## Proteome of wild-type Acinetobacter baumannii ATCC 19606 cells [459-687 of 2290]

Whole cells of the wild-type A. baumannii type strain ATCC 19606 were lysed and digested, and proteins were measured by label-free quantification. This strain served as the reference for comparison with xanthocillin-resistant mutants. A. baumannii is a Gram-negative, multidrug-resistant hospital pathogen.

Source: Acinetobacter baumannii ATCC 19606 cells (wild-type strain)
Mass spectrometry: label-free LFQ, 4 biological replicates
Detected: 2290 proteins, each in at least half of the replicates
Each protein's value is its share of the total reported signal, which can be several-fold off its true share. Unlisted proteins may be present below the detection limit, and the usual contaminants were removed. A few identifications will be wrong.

HMPREF0010_02269, DUF7944 domain-containing protein [D0CBY9] | 0.045%
ahpF, Alkyl hydroperoxide reductase, F subunit [D0CG81] | 0.045%
uvrA, UvrABC system protein A [D0CF73] | 0.044%
HMPREF0010_02534, RelA/SpoT family protein [D0CCQ4] | 0.044%
metF, Methylenetetrahydrofolate reductase [D0CC63] | 0.044%
purU, Formyltetrahydrofolate deformylase [D0CAK7] | 0.044%
cpo, Chloride peroxidase [D0C6W5] | 0.044%
HMPREF0010_00790, Enoyl-CoA hydratase/isomerase family protein [D0C7R0] | 0.044%
rubB, Rubredoxin--NAD(+) reductase [D0C8X2] | 0.044%
panB, 3-methyl-2-oxobutanoate hydroxymethyltransferase [D0CA89] | 0.043%
glyQ, Glycine--tRNA ligase alpha subunit [D0CCV8] | 0.043%
HMPREF0010_01510, Uncharacterized protein [D0CA47] | 0.043%
rplT, 50S ribosomal protein L20 [D0CA76] | 0.043%
pheA, Chorismate mutase [D0C5M4] | 0.043%
zapE, Cell division protein ZapE [D0C7P9] | 0.042%
leuA, 2-isopropylmalate synthase [D0CAH5] | 0.042%
cyoB, Cytochrome o ubiquinol oxidase, subunit I [D0C5Z4] | 0.042%
HMPREF0010_03022, Putative aminobutyraldehyde dehydrogenase [D0CE42] | 0.042%
HMPREF0010_00602, S-(hydroxymethyl)glutathione dehydrogenase [D0C772] | 0.042%
aldB, Aldehyde dehydrogenase B [D0C659] | 0.042%
HMPREF0010_01179, Universal stress family protein [D0C8U9] | 0.041%
bamE, Outer membrane protein assembly factor BamE [D0C9S5] | 0.041%
rpiA, Ribose-5-phosphate isomerase A [D0C6N5] | 0.041%
HMPREF0010_02795, Oxidoreductase, FAD/FMN-binding protein [D0CDG5] | 0.041%
panC, Pantothenate synthetase [D0CA88] | 0.041%
HMPREF0010_01588, Uncharacterized protein [D0C930] | 0.041%
HMPREF0010_01078, 3-hydroxy-acyl-CoA dehydrogenase [D0C8J8] | 0.04%
HMPREF0010_00287, Acetyl-CoA C-acetyltransferase [D0C6A7] | 0.04%
pyrC, Dihydroorotase [D0CDZ0] | 0.04%
ackA, Acetate kinase [D0CAG5] | 0.04%
hchA, 31.1 kd protein in dcm-seru intergenic region [D0CDM5] | 0.04%
HMPREF0010_01728, DUF4115 domain-containing protein [D0CAE8] | 0.039%
nuoI, NADH-quinone oxidoreductase subunit I [D0C9E7] | 0.039%
HMPREF0010_02847, Outer membrane protein transport protein, Ompp1/FadL/TodX family [D0CDL7] | 0.039%
rpmB, 50S ribosomal protein L28 [D0CAL0] | 0.039%
crp, Catabolite protein activator [D0CEG7] | 0.039%
HMPREF0010_01198, Uncharacterized protein [D0C985] | 0.039%
yajC, Sec translocon accessory complex subunit YajC [D0CD79] | 0.039%
aroB, 3-dehydroquinate synthase [D0CCP0] | 0.039%
pyrB, Aspartate carbamoyltransferase [D0CEH6] | 0.039%
def, Peptide deformylase [D0CEJ3] | 0.038%
HMPREF0010_03249, Uncharacterized protein [D0CER9] | 0.038%
purT, Formate-dependent phosphoribosylglycinamide formyltransferase [D0C824] | 0.038%
trxB, Thioredoxin reductase [D0C9Q5] | 0.038%
HMPREF0010_02553, Hemerythrin HHE cation binding domain protein [D0CCS3] | 0.038%
lipA, Lipoyl synthase [D0CC68] | 0.038%
HMPREF0010_01208, Cof-like hydrolase [D0C995] | 0.038%
HMPREF0010_02957, Phospholipid-binding domain protein [D0CDX7] | 0.038%
HMPREF0010_00784, LapA_dom domain-containing protein [D0C7Q4] | 0.037%
purK, N5-carboxyaminoimidazole ribonucleotide synthase [D0CFY4] | 0.037%
HMPREF0010_00209, Outer membrane protein, OMP85 family [D0C629] | 0.037%
HMPREF0010_01009, Enoyl-CoA hydratase/isomerase family protein [D0C8C9] | 0.037%
mvaB, Hydroxymethylglutaryl-CoA lyase [D0C8D1] | 0.037%
atpE, ATP synthase subunit c [D0CEK9] | 0.037%
HMPREF0010_03763, Metallo-beta-lactamase domain protein [D0CG83] | 0.037%
hisD, Histidinol dehydrogenase [D0C977] | 0.037%
ptsP, Phosphoenolpyruvate-protein phosphotransferase [D0C6K2] | 0.037%
gshB, Glutathione synthetase [D0CFK4] | 0.037%
metZ, O-succinylhomoserine sulfhydrylase [D0C7F9] | 0.036%
cysD, Sulfate adenylyltransferase subunit 2 [D0C8X9] | 0.036%
HMPREF0010_02602, DEAD/DEAH box helicase [D0CCX2] | 0.036%
HMPREF0010_02249, Uncharacterized protein [D0CBW9] | 0.036%
HMPREF0010_01816, Transcriptional regulator, AraC family [D0CAN6] | 0.036%
HMPREF0010_03485, Transporter [D0CFJ4] | 0.036%
HMPREF0010_01370, FtsK/SpoIIIE family protein [D0C9Q7] | 0.036%
prfC, Peptide chain release factor 3 [D0CAC0] | 0.036%
HMPREF0010_00610, Uncharacterized protein [D0C780] | 0.036%
paaI, Phenylacetate-CoA oxygenase, PaaI subunit [D0C8K3] | 0.036%
HMPREF0010_02274, Endopeptidase La [D0CBZ4] | 0.035%
der, GTPase Der [D0CAE3] | 0.035%
HMPREF0010_02622, Globin [D0CCZ2] | 0.035%
nusB, Transcription antitermination protein NusB [D0CFF2] | 0.035%
HMPREF0010_00687, Nucleoid-associated protein HMPREF0010_00687 [D0C7F7] | 0.035%
HMPREF0010_01630, VacJ-like protein [D0CA50] | 0.035%
csy3, CRISPR-associated protein, Csy3 family [D0C9W6] | 0.035%
ygfZ, Folate-binding protein YgfZ [D0CDG9] | 0.035%
HMPREF0010_03371, Flavin reductase [D0CF41] | 0.035%
HMPREF0010_03645, 3-oxoacyl-(Acyl carrier protein) synthase III [D0CFW5] | 0.035%
nuoA, NADH-quinone oxidoreductase subunit A [D0C9E0] | 0.035%
rimO, Ribosomal protein S12 methylthiotransferase RimO [D0C6G6] | 0.034%
HMPREF0010_02771, Transcriptional regulator, AraC family [D0CDE1] | 0.034%
HMPREF0010_03636, Heavy metal-associated domain protein [D0CFV6] | 0.034%
HMPREF0010_02557, Putative glycolate oxidase, subunit GlcD [D0CCS7] | 0.034%
murC, UDP-N-acetylmuramate--L-alanine ligase [D0CFK6] | 0.034%
HMPREF0010_02481, Acetyltransferase, GNAT family [D0CCK1] | 0.034%
HMPREF0010_01686, Putative NAD(P)(+) transhydrogenase (AB-specific), alpha subunit [D0CAA6] | 0.034%
HMPREF0010_01675, Putative GTP diphosphokinase [D0CA95] | 0.034%
hemC, Porphobilinogen deaminase [D0CB36] | 0.033%
HMPREF0010_03489, DUF2147 domain-containing protein [D0CFJ8] | 0.033%
HMPREF0010_00297, Lactonase family protein [D0C6B7] | 0.033%
zipA, Cell division protein ZipA [D0C9I8] | 0.033%
trhO, UPF0176 protein HMPREF0010_02904 [D0CDS4] | 0.033%
gidA, tRNA uridine 5-carboxymethylaminomethyl modification enzyme MnmG [D0C5Y0] | 0.033%
HMPREF0010_02623, DUF853 domain-containing protein [D0CCZ3] | 0.033%
HMPREF0010_03278, Glycosyltransferase, group 1 family protein [D0CEU8] | 0.033%
rph, Ribonuclease PH [D0CF16] | 0.033%
HMPREF0010_02245, Oxidoreductase NAD-binding domain protein [D0CBW5] | 0.033%
ttg, Toluene tolerance protein Ttg2A [D0CCX4] | 0.032%
HMPREF0010_01936, Uncharacterized protein [D0CB06] | 0.032%
HMPREF0010_03146, Oxidoreductase, aldo/keto reductase family protein [D0CEG6] | 0.032%
HMPREF0010_02675, Uncharacterized protein [D0CD45] | 0.032%
hYR, Glutathione peroxidase [D0C829] | 0.032%
ilvA, L-threonine dehydratase [D0C6N4] | 0.032%
fabZ, 3-hydroxyacyl-[acyl-carrier-protein] dehydratase FabZ [D0C6H6] | 0.032%
HMPREF0010_02338, Putative periplasmic serine peptidase DegS [D0CC58] | 0.032%
cysM, Cysteine synthase [D0CA98] | 0.032%
HMPREF0010_02949, Transcriptional regulator SutA RNAP-binding domain-containing protein [D0CDW9] | 0.032%
gspG, General secretion pathway protein G [D0CAT9] | 0.032%
HMPREF0010_03367, tRNA-synt_1 domain-containing protein [D0CF37] | 0.032%
HMPREF0010_01935, DsbA-like protein [D0CB05] | 0.032%
yhgI, Fe/S biogenesis protein NfuA [D0C8V8] | 0.032%
prmA, Ribosomal protein L11 methyltransferase [D0C5X8] | 0.031%
pgi, Glucose-6-phosphate isomerase [D0CEU3] | 0.031%
ubiG, Ubiquinone biosynthesis O-methyltransferase [D0CF22] | 0.031%
rluB, Pseudouridine synthase [D0C9J9] | 0.031%
fumC, Fumarate hydratase class II [D0C6F4] | 0.031%
mrcB, Penicillin-binding protein 1B [D0C5L7] | 0.031%
prfB, Peptide chain release factor 2 [D0CF51] | 0.031%
nadA, Quinolinate synthase A [D0C9A3] | 0.031%
HMPREF0010_02513, Penicillin-binding protein, 1A family [D0CCN3] | 0.031%
ppx, Exopolyphosphatase [D0CA66] | 0.031%
paaF, Phenylacetate-coenzyme A ligase [D0C8J6] | 0.031%
HMPREF0010_02854, NAD(P)H quinone oxidoreductase, PIG3 family [D0CDM4] | 0.031%
HMPREF0010_02060, Uncharacterized protein [D0CBD0] | 0.031%
lolA, Outer-membrane lipoprotein carrier protein [D0CDQ8] | 0.031%
gloA, Lactoylglutathione lyase [D0CBZ6] | 0.031%
leuB, 3-isopropylmalate dehydrogenase [D0CAP0] | 0.03%
ghrB, Glyoxylate/hydroxypyruvate reductase B [D0C5Q0] | 0.03%
HMPREF0010_01150, Uncharacterized protein [D0C8S0] | 0.03%
lpxA, Acyl-[acyl-carrier-protein]--UDP-N-acetylglucosamine O-acyltransferase [D0C6H7] | 0.03%
HMPREF0010_03274, UDP-glucose 6-dehydrogenase [D0CEU4] | 0.03%
paaG, Phenylacetate-CoA oxygenase, PaaG subunit [D0C8K5] | 0.03%
HMPREF0010_02760, Antioxidant, AhpC/TSA family [D0CDD0] | 0.03%
dapC, Succinyldiaminopimelate transaminase [D0C826] | 0.029%
HMPREF0010_00093, Uncharacterized protein [D0C5R3] | 0.029%
parC, DNA topoisomerase 4 subunit A [D0CB90] | 0.029%
lepB, Signal peptidase I [D0CBQ1] | 0.029%
hisZ, ATP phosphoribosyltransferase regulatory subunit [D0CEG2] | 0.029%
HMPREF0010_01543, Transcriptional regulator, LysR family [D0C8Y5] | 0.029%
ispH, 4-hydroxy-3-methylbut-2-enyl diphosphate reductase [D0CCQ7] | 0.029%
hisC, Histidinol-phosphate aminotransferase [D0C978] | 0.029%
HMPREF0010_03478, Uncharacterized protein [D0CFI7] | 0.029%
rpe, Ribulose-phosphate 3-epimerase [D0C994] | 0.028%
HMPREF0010_03166, Putative glutathione S-transferase GST-6.0 [D0CEI6] | 0.028%
ftsY, Signal recognition particle receptor FtsY [D0C6L8] | 0.028%
htpX, Protease HtpX [D0CBE3] | 0.028%
mpl, UDP-N-acetylmuramate--L-alanyl-gamma-D-glutamyl-meso-2,6-diaminoheptandioate ligase [D0CFY8] | 0.028%
HMPREF0010_02044, Universal stress protein [D0CBB4] | 0.028%
pepD, Xaa-His dipeptidase [D0C5M7] | 0.028%
prfA, Peptide chain release factor 1 [D0C609] | 0.028%
rpsT, 30S ribosomal protein S20 [D0C7N1] | 0.028%
grxC, Glutaredoxin [D0CAE0] | 0.028%
pyrD, Dihydroorotate dehydrogenase (quinone) [D0C5P5] | 0.028%
ttcA, tRNA-cytidine(32) 2-sulfurtransferase [D0CBE5] | 0.028%
HMPREF0010_02051, RNA-binding protein, YhbY family [D0CBC1] | 0.027%
ppk1, Polyphosphate kinase [D0C8W8] | 0.027%
fmt, Methionyl-tRNA formyltransferase [D0CF87] | 0.027%
argF, Ornithine carbamoyltransferase [D0C6G2] | 0.027%
murD, UDP-N-acetylmuramoylalanine--D-glutamate ligase [D0CB52] | 0.027%
hemB, Delta-aminolevulinic acid dehydratase [D0C9T7] | 0.027%
HMPREF0010_00060, UPF0246 protein HMPREF0010_00060 [D0C5N0] | 0.027%
HMPREF0010_00197, ABC1 family protein [D0C617] | 0.027%
HMPREF0010_03413, Uncharacterized protein [D0CFC2] | 0.027%
ispB, Octaprenyl pyrophosphate synthetase [D0CDQ5] | 0.027%
HMPREF0010_01852, HopJ type III effector protein [D0CAS2] | 0.027%
HMPREF0010_02273, LysR substrate binding domain protein [D0CBZ3] | 0.026%
hpt, Hypoxanthine phosphoribosyltransferase [D0CFZ7] | 0.026%
pcnB, Poly(A) polymerase I [D0CA91] | 0.026%
lysA, Diaminopimelate decarboxylase [D0CBH1] | 0.026%
guaD, Guanine deaminase [D0CFZ5] | 0.026%
HMPREF0010_01698, DUF3298 domain-containing protein [D0CAB8] | 0.026%
HMPREF0010_02571, Uncharacterized protein [D0CCU1] | 0.026%
HMPREF0010_03073, Uncharacterized protein [D0CE93] | 0.026%
miaB, tRNA-2-methylthio-N(6)-dimethylallyladenosine synthase [D0CD50] | 0.026%
pyrF, Orotidine 5-phosphate decarboxylase [D0C7Q3] | 0.026%
HMPREF0010_02328, Creatinase [D0CC48] | 0.026%
rhlB, ATP-dependent RNA helicase RhlB [D0C5N8] | 0.026%
HMPREF0010_00399, Nitroreductase family protein [D0C6L9] | 0.026%
ribA, GTP cyclohydrolase-2 [D0CCW9] | 0.026%
HMPREF0010_03374, TIGR04219 family outer membrane beta-barrel protein [D0CF83] | 0.026%
HMPREF0010_02595, Acyl-CoA dehydrogenase, C-terminal domain protein [D0CCW5] | 0.026%
HMPREF0010_02903, YecA family protein [D0CDS3] | 0.025%
mutS, DNA mismatch repair protein MutS [D0C8U4] | 0.025%
HMPREF0010_02439, Isochorismatase family protein [D0CCF9] | 0.025%
HMPREF0010_01256, NADH dehydrogenase subunit E [D0C9E3] | 0.025%
paaH, Phenylacetate-CoA oxygenase, PaaH subunit [D0C8K4] | 0.025%
rimP, Ribosome maturation factor RimP [D0CAX3] | 0.025%
lptE, LPS-assembly lipoprotein LptE [D0CAD0] | 0.025%
HMPREF0010_00082, YqeY-like protein [D0C5Q2] | 0.025%
atpB, ATP synthase subunit a [D0CEL0] | 0.025%
HMPREF0010_02681, Transglycosylase SLT domain protein [D0CD51] | 0.025%
HMPREF0010_00872, Helicase ATP-binding domain-containing protein [D0C7Z2] | 0.025%
dcd, dCTP deaminase [D0C9H4] | 0.025%
HMPREF0010_03704, OmpA family protein [D0CG24] | 0.025%
HMPREF0010_02384, Uncharacterized protein [D0CCA4] | 0.024%
HMPREF0010_01005, AMP-binding enzyme [D0C8C5] | 0.024%
lptA, Lipopolysaccharide export system protein LptA [D0CFM0] | 0.024%
hisG, ATP phosphoribosyltransferase [D0C976] | 0.024%
rpoZ, DNA-directed RNA polymerase subunit omega [D0CCQ5] | 0.024%
HMPREF0010_00564, DUF262 domain-containing protein [D0C734] | 0.024%
HMPREF0010_00409, TonB-dependent siderophore receptor [D0C6M9] | 0.024%
HMPREF0010_03292, Peptidyl-prolyl cis-trans isomerase [D0CEW2] | 0.024%
HMPREF0010_00113, Fimbrial usher protein [D0C5T3] | 0.024%
HMPREF0010_02944, Uncharacterized protein [D0CDW4] | 0.024%
argC, N-acetyl-gamma-glutamyl-phosphate reductase [D0C6N9] | 0.024%
hemE, Uroporphyrinogen decarboxylase [D0CC34] | 0.024%
HMPREF0010_02223, Peptidase, M61 family [D0CBU3] | 0.024%
HMPREF0010_00178, Putative phosphoenolpyruvate synthase regulatory protein [D0C5Z8] | 0.024%
rlmL, Ribosomal RNA large subunit methyltransferase K/L [D0CEH4] | 0.024%
HMPREF0010_00210, Translocation and assembly module TamB C-terminal domain-containing protein [D0C630] | 0.023%
HMPREF0010_02769, Putative fatty acid oxidation complex subunit alpha [D0CDD9] | 0.023%
HMPREF0010_01506, Putative 5-methyltetrahydrofolate--homocysteine methyltransferase [D0CA43] | 0.023%
HMPREF0010_00432, Internalin [D0C6Q2] | 0.023%
HMPREF0010_00230, Putative oxygen-insensitive NAD(P)H nitroreductase [D0C650] | 0.023%
HMPREF0010_03280, Uncharacterized protein [D0CEV0] | 0.023%
HMPREF0010_03017, FAD dependent oxidoreductase [D0CE37] | 0.023%
HMPREF0010_01377, Acyltransferase [D0C9R4] | 0.023%
infA, Translation initiation factor IF-1 [D0CAN7] | 0.023%
HMPREF0010_03370, Peptidyl-prolyl cis-trans isomerase [D0CF40] | 0.023%
pal, Peptidoglycan-associated protein [D0CBL2] | 0.023%
uup, ABC transporter, ATP-binding protein [D0CAM5] | 0.023%
rrmJ, Ribosomal RNA large subunit methyltransferase E [D0CBC2] | 0.022%
HMPREF0010_02260, Putative signal peptide peptidase SppA, 36K type [D0CBY0] | 0.022%
HMPREF0010_01239, Sel1 repeat protein [D0C9C6] | 0.022%
HMPREF0010_02347, Acyl-CoA dehydrogenase, C-terminal domain protein [D0CC67] | 0.022%
HMPREF0010_03212, Lipoprotein [D0CEN2] | 0.022%
HMPREF0010_02798, Thiol:disulfide interchange protein [D0CDG8] | 0.022%
folE, GTP cyclohydrolase 1 [D0CC39] | 0.022%
gidB, Ribosomal RNA small subunit methyltransferase G [D0C7S8] | 0.022%